**Ehd1 EH domain-containing protein 1 in Mus musculus (entries 1 to 289 of 578)**

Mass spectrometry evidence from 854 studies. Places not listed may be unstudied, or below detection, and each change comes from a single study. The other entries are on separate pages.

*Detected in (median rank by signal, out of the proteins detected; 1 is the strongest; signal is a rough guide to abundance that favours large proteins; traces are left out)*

• heart endothelial cells: #18 of 820 (1 study)
• skeletal muscle endothelial cells: #18 of 810 (1 study)
• lung endothelial cells: #25 of 900 (1 study)
• lung fibroblasts: #160 of 7100 (1 study)
• gonadal adipose tissue: #150 of 6400 (1 study)
• pericytes: #140 of 5000 (1 study)
• peritoneal exudate cells: #140 of 4700 (1 study)
• KPK cells: #130 of 3700 (1 study)
• lung: #160 of 5000 (22 studies, middle half 130 to 210)
• osteoclasts: #140 of 3400 (1 study)
• peritoneal macrophages: #200 of 6800 (1 study)
• glomerular endothelial cells: #170 of 4000 (1 study)
• monocytic MDSCs: #120 of 1900 (1 study)
• preosteoclasts: #220 of 5600 (1 study)
• epididymal white adipose tissue: #210 of 4800 (5 studies, 120 to 600)
• subcutaneous white adipose tissue: #240 of 6100 (3 studies, 64 to 650)
• kidney glomerulus: #300 of 8800 (1 study)
• gonadal white adipocytes: #300 of 7600 (1 study)
• sciatic nerve: #220 of 3300 (3 studies, 200 to 440)
• ML-1 cells: #330 of 7000 (1 study)
• cardiac endothelial cells: #180 of 2100 (1 study)
• forebrain: #350 of 7600 (1 study)
• lung neutrophils: #260 of 4000 (2 studies, 150 to 370)
• NIH-3T3 cells: #290 of 4900 (7 studies, 150 to 420)
• heart infarct border zone: #230 of 2900 (1 study)
• LM3 cells: #350 of 5800 (1 study)
• glomeruli: #470 of 9700 (1 study)
• spleen: #380 of 6300 (12 studies, middle half 250 to 590)
• lung tumor: #350 of 5000 (2 studies, 290 to 410)
• peripheral nerve: #270 of 2900 (1 study)
• E0771 cells: #380 of 6000 (1 study)
• liver sinusoidal endothelial cells: #400 of 6500 (1 study)
• right atrium: #370 of 5500 (2 studies, 350 to 400)
• small cell lung cancer cells: #380 of 5700 (1 study)
• C2C12 cells: #390 of 6100 (2 studies, 380 to 410)
• subcutaneous adipose tissue: #410 of 6200 (2 studies, 210 to 610)
• adipose tissue: #420 of 6500 (1 study)
• visceral adipose tissue: #420 of 6300 (2 studies, 180 to 650)
• dorsal root ganglion macrophages: #230 of 1900 (1 study)
• heart left ventricle: #290 of 2900 (7 studies, 150 to 880)
• thalamus: #520 of 8800 (1 study)
• left atrium: #400 of 5300 (2 studies, 390 to 410)
• liver endothelial cells: #360 of 4100 (1 study)
• left ventricle: #380 of 4700 (6 studies, 290 to 500)
• blood myeloid cells: #440 of 6000 (1 study)
• skin fibroblasts: #420 of 5400 (1 study)
• fibroblasts: #460 of 6400 (2 studies, 450 to 480)
• splenic red pulp macrophages: #460 of 6400 (1 study)
• gastric epithelial cells: #390 of 4400 (1 study)
• bone marrow neutrophils: #360 of 3700 (4 studies, 170 to 460)
• muscle stem cells: #450 of 5900 (2 studies, 82 to 820)
• diaphragm: #470 of 6100 (1 study)
• CLU177 cells: #390 of 4100 (1 study)
• spinal cord neural stem cells: #450 of 5400 (1 study)
• MPC3 cells: #310 of 2500 (1 study)
• alveolar macrophages: #390 of 4000 (1 study)
• right ventricle: #430 of 4800 (4 studies, 350 to 470)
• bEnd.3 cells: #470 of 5300 (2 studies, 370 to 570)
• bone marrow-derived macrophages: #390 of 3600 (13 studies, middle half 240 to 480)
• B16-F10 cells: #560 of 7400 (1 study)
• brown adipose tissue: #400 of 3800 (12 studies, middle half 300 to 570)
• TtT/GF cells: #290 of 2000 (1 study)
• synovial fluid: #290 of 2000 (1 study)
• femur: #540 of 6200 (1 study)
• primary neurons: #670 of 9200 (1 study)
• heart: #410 of 3400 (37 studies, middle half 320 to 510)
• kidney tubules: #540 of 6100 (2 studies, 480 to 600)
• forepaw: #410 of 3500 (1 study)
• forearm bone: #560 of 6400 (1 study)
• LLC cells: #520 of 5500 (1 study)
• cardiomyocytes: #280 of 1600 (4 studies, 130 to 360)
• spermatogonia: #560 of 5900 (2 studies, 540 to 570)
• 3T3-L1 adipocytes: #400 of 3000 (1 study)
• stomach: #640 of 7700 (3 studies, 510 to 840)
• iKras PDAC cells: #530 of 5100 (1 study)
• embryonic fibroblasts: #520 of 4800 (26 studies, middle half 360 to 640)
• podocytes: #560 of 5500 (2 studies, 480 to 630)
• pelvis: #590 of 6100 (1 study)
• thoracic aorta: #500 of 4400 (2 studies, 290 to 710)
• pulmonary artery smooth muscle cells: #360 of 2200 (1 study)
• BMA3.1A7 cells: #570 of 5500 (1 study)
• spleen B cells: #590 of 5900 (2 studies, 420 to 760)
• Y1 cells: #450 of 3400 (1 study)
• Purkinje cells: #400 of 2600 (1 study)
• spinal cord macrophages: #710 of 8400 (1 study)
• cortical astrocytes: #490 of 3900 (2 studies, 410 to 560)
• small mesenteric artery: #260 of 1100 (1 study)
• AML12 cells: #500 of 4100 (3 studies, 440 to 630)
• NCU10K cells: #470 of 3600 (1 study)
• MutuDC cells: #630 of 6400 (1 study)
• pancreatic cancer organoids: #560 of 5100 (1 study)
• kidney: #560 of 4800 (28 studies, middle half 410 to 800)
• hippocampal neurons: #680 of 7300 (2 studies, 640 to 730)
• spermatocytes: #670 of 7000 (1 study)
• KP-1 cells: #480 of 3600 (1 study)
• Hoxb8-derived macrophages: #580 of 5100 (2 studies, 530 to 630)
• neocortex: #580 of 5100 (1 study)
• somites: #710 of 7500 (1 study)
• preCFU-E bone marrow progenitors: #560 of 4400 (1 study)
• RAW264.7 cells: #520 of 3800 (6 studies, 320 to 1100)
• Hoxb8-derived neutrophils: #530 of 3900 (1 study)
• cortico-hippocampal neurons: #530 of 3800 (1 study)
• immortalized bone marrow-derived macrophages: #570 of 4400 (5 studies, 300 to 4200)
• lung adenocarcinoma cells: #640 of 5500 (1 study)
• cultured microglia: #720 of 7000 (1 study)
• J774A.1 cells: #490 of 3200 (2 studies, 280 to 700)
• CT26 cells: #400 of 2100 (1 study)
• macrophages: #640 of 5500 (2 studies, 630 to 650)
• B cells: #680 of 6000 (3 studies, 220 to 1400)
• embryo head: #750 of 7400 (1 study)
• superior mesenteric artery: #430 of 2400 (1 study)
• activated B cells: #780 of 7800 (2 studies, 610 to 940)
• muscle satellite cells: #460 of 2700 (1 study)
• calvarial osteoblasts: #620 of 4800 (1 study)
• peritoneal mast cells: #610 of 4700 (1 study)
• MEF cells: #640 of 5100 (1 study)
• tenocytes: #710 of 6200 (1 study)
• cortical neurons (Mus musculus with West Nile virus): #630 of 4800 (1 study)
• bone marrow-derived macrophages (Mus musculus with Mycobacterium avium): #420 of 2100 (1 study)
• testis: #670 of 5500 (8 studies, middle half 470 to 1000)
• renal proximal tubule cells: #410 of 2000 (1 study)
• aorta: #480 of 2800 (6 studies, 390 to 700)
• anterior presomitic mesoderm: #800 of 7500 (1 study)
• tendon: #500 of 3000 (2 studies, 490 to 510)
• lymph node fibroblastic reticular cells: #490 of 2800 (1 study)
• alveolar type 2 cells: #570 of 3700 (1 study)
• hepatocellular carcinoma tumor: #310 of 1100 (1 study)
• ileum: #590 of 3800 (2 studies, 500 to 680)
• intestine: #740 of 6000 (4 studies, 390 to 1100)
• embryonic stem cells: #680 of 5000 (25 studies, middle half 570 to 910)
• preMegE bone marrow progenitors: #630 of 4200 (1 study)
• calvaria: #660 of 4600 (1 study)
• bone marrow: #660 of 4400 (4 studies, 440 to 890)
• muscle: #580 of 3500 (3 studies, 400 to 770)
• glomerulus: #640 of 4200 (5 studies, 350 to 1600)
• hepatoma cells: #920 of 8600 (1 study)
• marginal zone B cells: #700 of 4900 (1 study)
• RAW264.7 cells (Mus musculus with Streptococcus suis): #530 of 2800 (1 study)
• splenic marginal zone B cells: #700 of 4900 (1 study)
• colon epithelial cells: #680 of 4700 (5 studies, 450 to 1400)
• large intestine: #860 of 7300 (1 study)
• Pfa1 embryonic fibroblasts: #450 of 1900 (1 study)
• spleen T cells: #590 of 3300 (1 study)
• cerebellum: #610 of 3500 (12 studies, middle half 490 to 730)
• blastocyst: #680 of 4300 (4 studies, 350 to 860)
• cultured hippocampal neurons: #690 of 4400 (1 study)
• intestinal villus: #340 of 1000 (1 study)
• mIMCD-3 cells: #750 of 5100 (2 studies, 580 to 920)
• jejunum: #720 of 4500 (4 studies, 280 to 1200)
• cytotoxic T cells: #860 of 6600 (5 studies, 590 to 1100)
• head: #810 of 5800 (1 study)
• gastruloids: #770 of 5000 (1 study)
• posterior presomitic mesoderm: #940 of 7400 (1 study)
• round spermatids: #860 of 6100 (2 studies, 510 to 1200)
• colon (Mus musculus with Citrobacter rodentium): #760 of 4700 (1 study)
• nucleus pulposus: #730 of 4300 (1 study)
• soleus muscle: #670 of 3500 (6 studies, 610 to 940)
• C2C12 myotubes: #690 of 3700 (4 studies, 570 to 1100)
• B16 cells: #850 of 5600 (1 study)
• pancreatic cancer cells: #960 of 7100 (1 study)
• cortical neurons: #800 of 4900 (9 studies, middle half 620 to 1200)
• back skin: #700 of 3600 (1 study)
• lung tumor-derived cells: #500 of 1800 (1 study)
• lens fiber cells: #560 of 2300 (1 study)
• distal colon: #920 of 6000 (1 study)
• bone marrow-derived dendritic cells: #640 of 2900 (2 studies, 230 to 1000)
• cardiac outflow tract: #950 of 6200 (1 study)
• mesangial cells: #710 of 3500 (1 study)
• mixed forebrain culture: #700 of 3300 (1 study)
• lens: #670 of 3100 (2 studies, 650 to 680)
• Ba/F3 cells: #850 of 4900 (3 studies, 720 to 1200)
• gonadal white adipose tissue: #400 of 1000 (1 study)
• aortic arch: #550 of 1900 (2 studies, 250 to 850)
• cecum: #810 of 4200 (1 study)
• intestinal organoids: #850 of 4600 (3 studies, 400 to 1300)
• hippocampal CA pyramidal cell layer: #770 of 3800 (1 study)
• proximal colon: #970 of 5900 (1 study)
• retinal progenitor cells: #880 of 4700 (1 study)
• embryonic cerebral cortex: #1000 of 6200 (2 studies, 700 to 1300)
• naive CD8+ T cells: #890 of 4700 (2 studies, 620 to 1200)
• skin: #680 of 2600 (4 studies, 660 to 1100)
• small intestine: #1000 of 6000 (2 studies, 700 to 1400)
• kidney medullary cells: #860 of 4200 (1 study)
• aortic root: #660 of 2400 (1 study)
• blood basophils: #820 of 3700 (1 study)
• reticulocytes: #600 of 2000 (1 study)
• Th17 cells: #920 of 4600 (2 studies, 650 to 1200)
• J774A.1 cells (Mus musculus with Mycobacterium smegmatis): #280 of 430 (1 study)
• triceps brachii muscle: #620 of 2000 (1 study)
• skeletal muscle: #790 of 3300 (15 studies, middle half 550 to 1100)
• AML cells: #1000 of 5600 (1 study)
• gastrocnemius muscle: #820 of 3400 (5 studies, 720 to 1200)
• CGR8 cells: #1100 of 6000 (1 study)
• γδT17 cells: #1100 of 6100 (1 study)
• pluripotent stem cells: #1200 of 7000 (1 study)
• lymph node T cells: #1200 of 7000 (1 study)
• MH22a cells: #1200 of 6300 (1 study)
• spinal cord stem cell cultures: #1000 of 4900 (1 study)
• flexor digitorum brevis muscle: #600 of 1700 (1 study)
• colon: #860 of 3400 (11 studies, middle half 730 to 1100)
• kidney abscess (Mus musculus with Staphylococcus aureus): #690 of 2100 (1 study)
• CD8+ T cells: #1200 of 6500 (15 studies, middle half 1000 to 1300)
• NSC-34 cells: #1200 of 6300 (1 study)
• extensor digitorum longus muscle: #880 of 3400 (2 studies, 720 to 1000)
• rectus femoris muscle: #780 of 2700 (1 study)
• C2C12 myoblasts: #630 of 1700 (1 study)
• kidney (Mus musculus with Mouse kidney parvovirus): #690 of 2100 (1 study)
• Pfa1 cells: #980 of 4100 (1 study)
• ventral tegmental area: #880 of 3200 (1 study)
• GT1-7 cells: #940 of 3700 (1 study)
• immortalized macrophages: #930 of 3400 (2 studies, 740 to 1100)
• circle of Willis: #1000 of 4000 (1 study)
• pancreatic islets: #1200 of 5700 (6 studies, 820 to 2300)
• muscle-tendon junction: #930 of 3400 (1 study)
• primary myoblasts: #1100 of 5000 (2 studies, 1100 to 1200)
• brain endothelial cells: #890 of 3100 (7 studies, 220 to 1400)
• cecal submucosal edema: #730 of 2100 (1 study)
• natural killer cells: #1100 of 4600 (2 studies, 570 to 1600)
• dentate gyrus granule cell layer: #1000 of 3700 (1 study)
• T-cell blasts: #1100 of 4100 (1 study)
• striatum: #1200 of 5100 (9 studies, middle half 640 to 1300)
• tibialis anterior muscle: #740 of 2000 (3 studies, 640 to 860)
• neuroblastoma tumor: #1500 of 8200 (2 studies, 1200 to 1900)
• liver-recruited macrophages: #1100 of 4600 (1 study)
• saliva: #880 of 2700 (1 study)
• liver: #1200 of 4800 (84 studies, middle half 950 to 1700)
• prefrontal cortex: #1300 of 5600 (4 studies, 1000 to 2400)
• small intestine epithelium: #1100 of 4200 (2 studies, 870 to 1400)
• intestinal smooth muscle: #530 of 960 (1 study)
• mammary tumor cells: #900 of 2800 (2 studies, 320 to 1500)
• neural stem cells: #1100 of 4000 (3 studies, 860 to 1500)
• hippocampus: #1100 of 4300 (42 studies, middle half 920 to 1300)
• blood progenitor cells: #1600 of 8300 (1 study)
• activated T cells: #840 of 2300 (1 study)
• brain: #1200 of 4700 (44 studies, middle half 810 to 1500)
• MIN6 cells: #1300 of 5600 (2 studies, 710 to 1900)
• blood plasma: #670 of 1400 (3 studies, 600 to 770)
• trachea: #630 of 1300 (1 study)
• quadriceps muscle: #990 of 3100 (3 studies, 830 to 1000)
• bone marrow-derived dendritic cells (Mus musculus with Murine coronavirus): #900 of 2600 (1 study)
• spinal cord: #1000 of 3300 (6 studies, 540 to 1500)
• brainstem: #1300 of 5000 (2 studies, 920 to 1600)
• cerebral cortex: #1200 of 4500 (15 studies, middle half 1000 to 1600)
• Th2 cells: #1500 of 7200 (2 studies, 1200 to 1900)
• abscess interface (Mus musculus with Staphylococcus aureus): #860 of 2200 (1 study)
• thymus: #1600 of 7800 (3 studies, 960 to 1800)
• neural progenitor cells: #1300 of 4600 (2 studies, 790 to 1700)
• dentate gyrus: #1100 of 3800 (2 studies, 440 to 1800)
• pre-B cells: #1000 of 3000 (2 studies, 810 to 1200)
• urine: #680 of 1300 (2 studies, 260 to 1100)
• BV-2 cells: #1500 of 6000 (5 studies, 960 to 1500)
• bone marrow pro/pre-B cells: #1200 of 4200 (1 study)
• leukemia stem cells: #1500 of 6100 (2 studies, 1300 to 1600)
• cortical projection neurons: #720 of 1400 (1 study)
• submandibular gland: #1200 of 3900 (1 study)
• intestinal epithelial cells: #1600 of 7300 (1 study)
• hippocampal slice culture: #820 of 1800 (1 study)
• pancreatic epithelial cells: #1400 of 5400 (1 study)
• cortical cultures: #1300 of 4200 (1 study)
• sublingual gland: #1200 of 3900 (1 study)
• Neuro-2a cells: #1400 of 5200 (2 studies, 1300 to 1500)
• hypothalamus: #1400 of 5000 (8 studies, middle half 1200 to 1600)
• N9 microglia: #1600 of 6300 (1 study)
• nucleus accumbens: #1500 of 5400 (1 study)
• colon epithelium (Mus musculus with Citrobacter rodentium): #1600 of 6300 (1 study)
• kidney cortex: #840 of 1700 (2 studies, 590 to 1100)
• IMG microglial cells: #1800 of 7700 (2 studies, 1400 to 2100)
• Hepa 1-6 cells: #1600 of 6100 (2 studies, 810 to 2400)
• middle cerebral artery: #680 of 1100 (1 study)
• ovary: #1700 of 6900 (2 studies, 1300 to 2100)
• hematopoietic progenitor cells: #1700 of 6600 (1 study)
• Hoxb8 progenitor cells: #1500 of 4800 (1 study)
• CD4+ T cells: #1800 of 7100 (7 studies, 940 to 3200)
• corpus callosum: #1500 of 5100 (2 studies, 1200 to 1900)
• oocytes and preimplantation embryos: #1100 of 2600 (1 study)
• embryo: #1600 of 5400 (2 studies, 570 to 2600)
• cortical cultures (Mus musculus with Human alphaherpesvirus 1): #1400 of 4100 (1 study)
• mini-oocytes: #1700 of 6000 (1 study)
• cortex: #1400 of 4200 (3 studies, 1200 to 1500)
• prostate: #1200 of 3100 (2 studies, 1100 to 1300)
• cancer-associated fibroblasts: #1600 of 5500 (1 study)
• astrocytes: #1800 of 6800 (2 studies, 960 to 2700)
• frontal cortex: #1700 of 5400 (2 studies, 1500 to 1800)
• cornea: #760 of 1100 (1 study)
• microglia: #1700 of 5500 (8 studies, middle half 1100 to 2400)
• RIL-175 cells: #990 of 1900 (1 study)
• activated CD4+ T cells: #1500 of 4600 (2 studies, 1500 to 1600)
• pancreas: #1900 of 7000 (3 studies, 1400 to 2000)
• lineage-negative bone marrow cells: #1500 of 4000 (1 study)